## LOC107954628, Succinate--CoA ligase [ADP-forming] subunit beta, mitochondrial in Gossypium hirsutum [A0A1U8P673]

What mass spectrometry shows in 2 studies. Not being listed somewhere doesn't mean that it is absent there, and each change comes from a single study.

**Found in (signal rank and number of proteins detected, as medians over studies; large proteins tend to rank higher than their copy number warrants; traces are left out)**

• anther	no. 280 of 3100 (1 study)
• pollen	no. 240 of 810 (1 study)
• mature pollen	no. 560 of 4400 (1 study)
• pollen, tetrad stage	no. 670 of 4400 (1 study)
• pollen, uninucleate microspore stage	no. 980 of 4400 (1 study)
• pollen, binucleate microspore stage	no. 1000 of 4500 (1 study)
• leaf	no. 1500 of 3000 (1 study)